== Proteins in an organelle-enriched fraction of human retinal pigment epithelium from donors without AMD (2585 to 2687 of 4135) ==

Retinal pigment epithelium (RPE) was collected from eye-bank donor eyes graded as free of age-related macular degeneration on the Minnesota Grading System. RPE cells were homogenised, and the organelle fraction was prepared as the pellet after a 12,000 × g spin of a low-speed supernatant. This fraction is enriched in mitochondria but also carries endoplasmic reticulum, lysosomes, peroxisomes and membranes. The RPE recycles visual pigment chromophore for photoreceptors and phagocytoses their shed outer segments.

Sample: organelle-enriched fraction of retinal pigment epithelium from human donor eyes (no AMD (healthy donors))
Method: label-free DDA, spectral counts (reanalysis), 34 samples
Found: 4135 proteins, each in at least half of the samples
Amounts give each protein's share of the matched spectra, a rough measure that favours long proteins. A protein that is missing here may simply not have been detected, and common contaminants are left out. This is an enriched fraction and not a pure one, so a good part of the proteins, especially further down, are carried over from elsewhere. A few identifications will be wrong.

2585. TMEM260 Protein O-mannosyl-transferase TMEM260  73 ppm, known location: endoplasmic reticulum and membrane
2586. SPR Sepiapterin reductase  73 ppm, seen in 33 of 34, known location: cytoplasm
2587. NQO1 NAD(P)H dehydrogenase [quinone] 1  73 ppm, seen in 28 of 34, known location: cytoplasm and cytosol
2588. ADCY6 Adenylate cyclase type 6  73 ppm, seen in 33 of 34, known location: cell membrane and cell projection
2589. GRK1 Rhodopsin kinase GRK1  73 ppm, seen in 21 of 34, known location: membrane and cell projection
2590. SNU13 NHP2-like protein 1  73 ppm, seen in 33 of 34, known location: nucleus and nucleolus
2591. CNGB1 Cyclic nucleotide-gated channel beta-1  73 ppm, seen in 22 of 34, known location: cell membrane and cell projection
2592. EPHX4 Epoxide hydrolase 4  73 ppm, known location: membrane
2593. MRPL48 Large ribosomal subunit protein mL48  73 ppm, known location: mitochondrion
2594. PDF Peptide deformylase, mitochondrial  73 ppm, seen in 33 of 34, known location: mitochondrion
2595. NUP155 Nuclear pore complex protein Nup155  73 ppm, seen in 29 of 34, known location: nucleus and nuclear pore complex
2596. IPO4 Importin-4  73 ppm, seen in 30 of 34, known location: cytoplasm and nucleus
2597. CD47 Leukocyte surface antigen CD47  73 ppm, known location: cell membrane
2598. IPO7 Importin-7  73 ppm, seen in 29 of 34, known location: cytoplasm and nucleus
2599. PGM1 Phosphoglucomutase-1  73 ppm, seen in 30 of 34, known location: cytoplasm
2600. TRMT10C tRNA methyltransferase 10 homolog C  73 ppm, seen in 28 of 34, known location: mitochondrion
2601. MRPL24 Large ribosomal subunit protein uL24m  73 ppm, seen in 32 of 34, known location: mitochondrion
2602. H1-0 Histone H1.0  73 ppm, known location: nucleus and chromosome
2603. ENOPH1 Enolase-phosphatase E1  73 ppm, seen in 30 of 34, known location: cytoplasm and nucleus
2604. AQP11 Aquaporin-11  73 ppm, seen in 32 of 34, known location: endoplasmic reticulum and cytoplasmic vesicle membrane
2605. MRPL40 Large ribosomal subunit protein mL40  73 ppm, known location: mitochondrion
2606. CCDC93 Coiled-coil domain-containing protein 93  73 ppm, seen in 26 of 34, known location: early endosome
2607. NAPB Beta-soluble NSF attachment protein  72 ppm, seen in 30 of 34, known location: membrane
2608. SLC30A5 Proton-coupled zinc antiporter SLC30A5  72 ppm, seen in 31 of 34, known location: Golgi and cytoplasmic vesicle
2609. GET1 Guided entry of tail-anchored proteins factor 1  72 ppm, known location: endoplasmic reticulum
2610. MTPAP Poly(A) RNA polymerase, mitochondrial  72 ppm, seen in 32 of 34, known location: cytoplasm and mitochondrion
2611. GALC Galactocerebrosidase  72 ppm, seen in 32 of 34, known location: lysosome
2612. KRAS GTPase KRas  72 ppm, known location: cell membrane and endomembrane system
2613. ZC3HAV1 Zinc finger CCCH-type antiviral protein 1  72 ppm, seen in 32 of 34, known location: cytoplasm and nucleus
2614. ARFGEF3 Brefeldin A-inhibited guanine nucleotide-exchange protein 3  72 ppm, seen in 25 of 34, known location: cytoplasm and cytoplasmic vesicle
2615. SNX6 Sorting nexin-6  72 ppm, seen in 33 of 34, known location: early endosome and early endosome membrane
2616. PIN1 Peptidyl-prolyl cis-trans isomerase NIMA-interacting 1  72 ppm, known location: nucleus and cytoplasm
2617. ATXN10 Ataxin-10  72 ppm, seen in 32 of 34, known location: cytoplasm and perinuclear region
2618. COQ6 Ubiquinone biosynthesis monooxygenase COQ6, mitochondrial  72 ppm, known location: mitochondrion and Golgi
2619. FAHD1 Oxaloacetate tautomerase FAHD1, mitochondrial  72 ppm, seen in 33 of 34, known location: mitochondrion and cytoplasm
2620. CYFIP1 Cytoplasmic FMR1-interacting protein 1  72 ppm, seen in 33 of 34, known location: cytoplasm and perinuclear region
2621. PRCP Lysosomal Pro-X carboxypeptidase  72 ppm, seen in 33 of 34, known location: lysosome
2622. SLC37A4 Glucose-6-phosphate exchanger SLC37A4  72 ppm, seen in 33 of 34, known location: endoplasmic reticulum
2623. DHX15 ATP-dependent RNA helicase DHX15  72 ppm, known location: nucleus and nucleolus
2624. PCP4 Calmodulin regulator protein PCP4  71 ppm, seen in 33 of 34
2625. ERH Enhancer of rudimentary homolog  71 ppm, known location: nucleus
2626. OSBPL2 Oxysterol-binding protein-related protein 2  71 ppm, seen in 30 of 34, known location: cytoplasm and cytosol
2627. LGMN Legumain  71 ppm, known location: lysosome
2628. TIMM29 Mitochondrial import inner membrane translocase subunit Tim29  71 ppm, seen in 31 of 34, known location: mitochondrion
2629. METTL9 Protein-L-histidine N-pros-methyltransferase  71 ppm, known location: endoplasmic reticulum and mitochondrion
2630. EIF3C Eukaryotic translation initiation factor 3 subunit C  71 ppm, seen in 33 of 34, known location: cytoplasm
2631. SLC25A25 Mitochondrial adenyl nucleotide antiporter SLC25A25  71 ppm, known location: mitochondrion
2632. CACNA2D2 Voltage-dependent calcium channel subunit alpha-2/delta-2  71 ppm, seen in 31 of 34, known location: membrane
2633. TSPAN13 Tetraspanin-13  71 ppm, known location: membrane
2634. PCBP4 Poly(rC)-binding protein 4  71 ppm, seen in 29 of 34, known location: cytoplasm
2635. COX7A2 Cytochrome c oxidase subunit 7A2, mitochondrial  71 ppm, known location: mitochondrion
2636. CRELD2 Protein disulfide isomerase CRELD2  71 ppm, known location: endoplasmic reticulum
2637. UQCC2 Ubiquinol-cytochrome c reductase complex assembly factor 2  70 ppm, seen in 32 of 34, known location: mitochondrion
2638. CLTA Clathrin light chain A  70 ppm, known location: cytoplasmic vesicle membrane and membrane
2639. FUCA1 Tissue alpha-L-fucosidase  70 ppm, known location: lysosome
2640. CDR2 Cerebellar degeneration-related protein 2  70 ppm, seen in 32 of 34
2641. RAPGEF4 Rap guanine nucleotide exchange factor 4  70 ppm, seen in 28 of 34, known location: cytoplasm and membrane
2642. PRPSAP2 Phosphoribosyl pyrophosphate synthase-associated protein 2  70 ppm, seen in 28 of 34
2643. MRPL46 Large ribosomal subunit protein mL46  70 ppm, seen in 28 of 34, known location: mitochondrion
2644. RPLP1 Large ribosomal subunit protein P1  70 ppm
2645. RELA Transcription factor p65  70 ppm, seen in 29 of 34, known location: nucleus and cytoplasm
2646. FAM98B Protein FAM98B  70 ppm, seen in 32 of 34, known location: nucleus and cytoplasm
2647. CLASP2 CLIP-associating protein 2  70 ppm, seen in 32 of 34, known location: cytoplasm and cytoskeleton
2648. PSMB2 Proteasome subunit beta type-2  70 ppm, seen in 31 of 34, known location: cytoplasm and nucleus
2649. NFU1 NFU1 iron-sulfur cluster scaffold homolog, mitochondrial  70 ppm, known location: mitochondrion and cytoplasm
2650. TPT1 Translationally-controlled tumor protein  70 ppm, seen in 33 of 34, known location: cytoplasm
2651. G3BP2 Ras GTPase-activating protein-binding protein 2  70 ppm, known location: cytoplasm and stress granule
2652. EOGT EGF domain-specific O-linked N-acetylglucosamine transferase  70 ppm, seen in 30 of 34, known location: endoplasmic reticulum
2653. F2 Prothrombin  70 ppm, seen in 24 of 34, known location: secreted and extracellular space
2654. RPS29 Small ribosomal subunit protein uS14  70 ppm, seen in 33 of 34, known location: cytoplasm and cytosol
2655. FHL2 Four and a half LIM domains protein 2  70 ppm, seen in 29 of 34, known location: cytoplasm and nucleus
2656. OLA1 Obg-like ATPase 1  69 ppm, known location: cytoplasm and nucleus
2657. CLPP ATP-dependent Clp protease proteolytic subunit, mitochondrial  69 ppm, seen in 29 of 34, known location: mitochondrion
2658. UXS1 UDP-glucuronic acid decarboxylase 1  69 ppm, seen in 32 of 34, known location: Golgi
2659. PTGR2 Prostaglandin reductase 2  69 ppm, seen in 31 of 34, known location: cytoplasm
2660. H2BC5 Histone H2B type 1-D  69 ppm, known location: nucleus and chromosome
2661. VPS53 Vacuolar protein sorting-associated protein 53 homolog  69 ppm, seen in 31 of 34, known location: Golgi and endosome membrane
2662. CHCHD5 Coiled-coil-helix-coiled-coil-helix domain-containing protein 5  69 ppm, seen in 27 of 34, known location: mitochondrion
2663. CHMP6 Charged multivesicular body protein 6  69 ppm, seen in 33 of 34, known location: endomembrane system and endosome membrane
2664. AHCYL1 S-adenosylhomocysteine hydrolase-like protein 1  68 ppm, seen in 30 of 34, known location: endoplasmic reticulum and cytoplasm
2665. MTMR1 Phosphatidylinositol-3-phosphate phosphatase MTMR1  68 ppm, seen in 29 of 34, known location: cell membrane and cytoplasm
2666. PLA2G12A Group XIIA secretory phospholipase A2  68 ppm, seen in 30 of 34, known location: secreted and cytoplasm
2667. CHMP2A Charged multivesicular body protein 2a  68 ppm, known location: late endosome membrane and nucleus
2668. UGT3A2 UDP-glucuronosyltransferase 3A2  68 ppm, seen in 26 of 34, known location: membrane
2669. LRRC57 Leucine-rich repeat-containing protein 57  68 ppm, known location: membrane
2670. ALG8 Dolichyl pyrophosphate Glc1Man9GlcNAc2 alpha-1,3-glucosyltransferase  68 ppm, known location: endoplasmic reticulum
2671. C1QTNF5 Complement C1q tumor necrosis factor-related protein 5  68 ppm, seen in 32 of 34, known location: secreted
2672. PDE4DIP Myomegalin  68 ppm, seen in 23 of 34, known location: Golgi and cytoplasm
2673. SLC43A2 Large neutral amino acids transporter small subunit 4  68 ppm, seen in 27 of 34, known location: cell membrane and basolateral cell membrane
2674. MPRIP Myosin phosphatase Rho-interacting protein  68 ppm, seen in 28 of 34, known location: cytoplasm and cytoskeleton
2675. TMEM104 Transmembrane protein 104  68 ppm, seen in 30 of 34, known location: membrane
2676. TRAPPC13 Trafficking protein particle complex subunit 13  68 ppm, seen in 30 of 34
2677. TSKU Tsukushi  68 ppm, seen in 31 of 34, known location: secreted
2678. SH3BGRL3 SH3 domain-binding glutamic acid-rich-like protein 3  68 ppm, seen in 30 of 34, known location: cytoplasm and cytosol
2679. PAFAH1B1 Platelet-activating factor acetylhydrolase IB subunit beta  67 ppm, seen in 31 of 34, known location: cytoplasm and cytoskeleton
2680. ITCH E3 ubiquitin-protein ligase Itchy homolog  67 ppm, seen in 31 of 34, known location: cell membrane and cytoplasm
2681. RPS23 Small ribosomal subunit protein uS12  67 ppm, known location: cytoplasm and cytosol
2682. HPRT1 Hypoxanthine-guanine phosphoribosyltransferase  67 ppm, seen in 31 of 34, known location: cytoplasm
2683. USP14 Ubiquitin carboxyl-terminal hydrolase 14  67 ppm, seen in 25 of 34, known location: cytoplasm and cell membrane
2684. LEMD3 Inner nuclear membrane protein Man1  67 ppm, seen in 31 of 34, known location: nucleus
2685. KIAA0319L Dyslexia-associated protein KIAA0319-like protein  67 ppm, known location: cytoplasmic granule membrane and Golgi
2686. KDELR1 ER lumen protein-retaining receptor 1  67 ppm, known location: Golgi and cytoplasmic vesicle
2687. KYAT1 Kynurenine--oxoglutarate transaminase 1  67 ppm, seen in 31 of 34, known location: cytoplasm and cytosol